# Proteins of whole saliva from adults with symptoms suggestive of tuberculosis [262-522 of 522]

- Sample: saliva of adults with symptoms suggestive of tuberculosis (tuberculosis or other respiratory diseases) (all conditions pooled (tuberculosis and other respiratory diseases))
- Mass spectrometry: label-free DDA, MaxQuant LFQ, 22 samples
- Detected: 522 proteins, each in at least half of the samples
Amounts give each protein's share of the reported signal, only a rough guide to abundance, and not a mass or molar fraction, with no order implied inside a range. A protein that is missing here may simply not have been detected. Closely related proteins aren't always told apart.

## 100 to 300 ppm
- ADH7 [P40394]
- ALDOC [P09972]
- AZU1 [P20160]
- B2M [H0YLF3]
- CALU [O43852]
- CAPNS1 [P04632]
- CDH1 [P12830]
- CTSC [P53634]
- DPP3 [Q9NY33]
- DPP4 [P27487]
- EEF1G [P26641]
- FURIN [P09958]
- HBD [P02042]
- HDGF [P51858]
- HSP90B1 [P14625]
- IGHV2-70D [A0A0C4DH43]
- IGHV5-51 [A0A0C4DH38]
- IGKV4-1 [P06312]
- IL36A [Q9UHA7]
- ITGB2 [P05107]
- KLK13 [Q9UKR3]
- MMP8 [P22894]
- MUC7 [Q8TAX7]
- NAPRT [Q6XQN6]
- NUTF2 [P61970]
- ORM1 [P02763]
- PAM [P19021]
- PDIA4 [P13667]
- PPIB [P23284]
- PRSS27 [Q9BQR3]
- PSMA5 [P28066]
- RAN [P62826]
- RNPEP [Q9H4A4]
- SERPING1 [P05155]
- SLPI [P03973]
- TUBA4A [P68366]
- TUBB4B/TUBB4A [P68371]
- YWHAG [P61981]

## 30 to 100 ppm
- A0A0J9YY99, Ig-like domain-containing protein
- A0A1W2PNV4, Actin-related protein 2/3 complex subunit 1A
- ACP3 [P15309]
- ADK [P55263]
- AGT [P01019]
- AHNAK [Q09666]
- ALAD [P13716]
- ALDH1A1 [P00352]
- ALDH7A1 [P49419]
- ANXA6 [P08133]
- APEH [P13798]
- APOH [P02749]
- ARG1 [P05089]
- ARPC4 [P59998]
- ARPC5 [O15511]
- ATIC [P31939]
- ATP5F1B [P06576]
- ATP6V1A [P38606]
- ATP6V1B2 [P21281]
- BLMH [Q13867]
- BLVRA [P53004]
- BPI [P17213]
- BST1 [Q10588]
- CA2 [P00918]
- CAMP [P49913]
- CAND1 [Q86VP6]
- CAST [P20810]
- CCT3 [P49368]
- CCT8 [P50990]
- CD14 [P08571]
- CD55 [P08174]
- CD59 [P13987]
- CD9 [P21926]
- CDC42 [P60953]
- CEACAM1 [P13688]
- CHI3L2 [Q15782]
- CNDP2 [Q96KP4]
- COL6A1 [P12109]
- COTL1 [Q14019]
- CPE [P16870]
- CS [O75390]
- CTSG [P08311]
- CYRIB [Q9NUQ9]
- DPP7 [Q9UHL4]
- DSP [P15924]
- EEF1B2 [P24534]
- EIF6 [P56537]
- EML2 [O95834]
- ERAP1 [Q9NZ08]
- ERP29 [P30040]
- ERP44 [Q9BS26]
- FAM3D [Q96BQ1]
- FASN [P49327]
- FDPS [P14324]
- FH [P07954]
- FLNA [P21333]
- FN1 [P02751]
- GARS1 [P41250]
- GBP6 [Q6ZN66]
- GCA [P28676]
- GDI1 [P31150]
- GFUS [Q13630]
- GGCT [O75223]
- GGH [Q92820]
- GLO1 [Q04760]
- GNAI2 [P04899]
- GSTM1 [P09488]
- HEXB [P07686]
- HK3 [P52790]
- HPRT1 [P00492]
- HSPA9 [P38646]
- HYDIN [Q4G0P3]
- HYOU1 [Q9Y4L1]
- IGHG4 [P01861]
- IGHV1-2 [P23083]
- IGHV1-46 [P01743]
- IGHV3-49 [A0A0A0MS15]
- IGLV3-25/IGLV3-27 [P01717]
- IGLV7-46 [A0A075B6I9]
- IL18 [Q14116]
- IL36G [Q9NZH8]
- IL36RN [Q9UBH0]
- ITIH4 [Q14624]
- JUP [P14923]
- KLK11 [Q9UBX7]
- KLK6 [Q92876]
- KNG1 [P01042]
- KPNB1 [Q14974]
- KRT17 [Q04695]
- KRT2 [P35908]
- KRT6B [P04259]
- KRT78 [Q8N1N4]
- LAMP2 [P13473]
- LGALS3 [P17931]
- LGALS7 [P47929]
- MAN1A1 [P33908]
- MANBA [O00462]
- MYL12A/MYL12B/MYL9 [P19105]
- NACA [E9PAV3]
- NDRG2 [Q9UN36]
- NHERF1 [O14745]
- NIBAN2 [Q96TA1]
- NIT2 [Q9NQR4]
- NPC2 [P61916]
- NQO2 [P16083]
- NUCB1 [Q02818]
- NUDT5 [Q9UKK9]
- OLFM4 [Q6UX06]
- ORM2 [P19652]
- PDXK [O00764]
- PEPD [P12955]
- PGLYRP1 [O75594]
- PITHD1 [Q9GZP4]
- PPA1 [Q15181]
- PPL [O60437]
- PPP2R1A [P30153]
- PRB3 [Q04118]
- PRDX4 [Q13162]
- PROM1 [O43490]
- PSMA1 [P25786]
- PSMA2 [P25787]
- PSMA3 [P25788]
- PSMA4 [P25789]
- PSMB2 [P49721]
- PSMB3 [P49720]
- PSMB4 [P28070]
- PSME2 [Q9UL46]
- QSOX1 [O00391]
- RAB11B/RAB11A [Q15907]
- RAB1B/RAB1C/RAB1A [Q9H0U4]
- RAB7A [P51149]
- RAC2/RAC1/RAC3 [P15153]
- RAD23B [P54727]
- RHOA/RHOC [P61586]
- RPSA [P08865]
- S100A14 [Q9HCY8]
- S100A16 [Q96FQ6]
- S100A4 [P26447]
- S100A6 [P06703]
- SDCBP [O00560]
- SERPINB10 [P48595]
- SH3BGRL [O75368]
- SH3BGRL3 [Q9H299]
- SIRPB1/SIRPA [Q5TFQ8]
- SOD2 [P04179]
- ST13/ST13P5/ST13P4 [P50502]
- STOM [P27105]
- TARS1 [P26639]
- TGM1 [P22735]
- TLN1 [Q9Y490]
- TMPRSS11D [O60235]
- TPP1 [O14773]
- TPPP3 [Q9BW30]
- TUBA1B [P68363]
- TXNDC17 [Q9BRA2]
- UBE2N/UBE2NL [P61088]
- WFDC2 [Q14508]

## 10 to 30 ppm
- ABHD14B [Q96IU4]
- ALDH2 [P05091]
- AMBP [P02760]
- ANXA11 [P50995]
- ANXA5 [P08758]
- APRT [P07741]
- ARF1/ARF3 [P84077]
- ARPC3 [O15145]
- BPGM [P07738]
- C4BPA [P04003]
- CAB39 [Q9Y376]
- CANX [P27824]
- CCT2 [P78371]
- CCT4 [P50991]
- CD44 [P16070]
- CLIC3 [O95833]
- CLTC [Q00610]
- CTBS [Q01459]
- CTSL [P07711]
- CTSZ [Q9UBR2]
- DDAH2 [O95865]
- DDB1 [Q16531]
- DNER [Q8NFT8]
- EEF1D [P29692]
- EIF5A/EIF5AL1/EIF5A2 [P63241]
- ENOPH1 [Q9UHY7]
- FAM3B [P58499]
- FKBP4 [Q02790]
- GNPDA1 [P46926]
- GSR [P00390]
- H1-2/H1-4/H1-3 [P16403]
- H1-5 [P16401]
- HEXA [P06865]
- HMGB2 [P26583]
- HSPE1 [P61604]
- IDE [P14735]
- KRT9 [P35527]
- MUC21 [Q5SSG8]
- NAXE [Q8NCW5]
- PCBP1 [Q15365]
- PITPNA [Q00169]
- PLG [P00747]
- PPP1CB [P62140]
- PRCP [P42785]
- PSMB1 [P20618]
- PSMB7 [Q99436]
- RAB2A [P61019]
- RACK1 [P63244]
- RPE [Q96AT9]
- S100P [P25815]
- SBSN [Q6UWP8]
- SPTAN1 [Q13813]
- TCP1 [P17987]
- TFF3 [Q07654]
- THBS1 [P07996]
- TMPRSS11E [Q9UL52]
- TP53I3 [Q53FA7]
- TXNL1 [O43396]
- UBE2L3/UBE2L5 [P68036]
- UBE2V1/UBE2V2 [Q13404]
- UCHL3 [P15374]
- UGDH [O60701]
- YWHAH [Q04917]

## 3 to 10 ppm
- FNTA [P49354]
- LGMN [Q99538]

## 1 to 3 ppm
- BASP1 [P80723]